XP_005659919.2 – 60S ribosomal protein L4 in Sus scrofa

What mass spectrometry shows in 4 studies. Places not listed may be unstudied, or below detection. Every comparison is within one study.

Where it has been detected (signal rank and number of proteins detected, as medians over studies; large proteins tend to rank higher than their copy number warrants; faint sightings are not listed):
* mandibular alveolar bone; rank 63 of 400 (1 study)
* maxillary alveolar bone; rank 66 of 430 (1 study)
* muscle satellite cells; rank 200 of 2700 (1 study)
* skeletal muscle (thigh); rank 280 of 1700 (1 study)
* skeletal muscle (upper arm); rank 290 of 1600 (1 study)
* skeletal muscle; rank 350 of 1800 (2 studies, 330 to 370)
* triceps brachii muscle; rank 380 of 950 (1 study)
* biceps femoris muscle; rank 420 of 910 (1 study)
* heart; rank 740 of 1700 (1 study)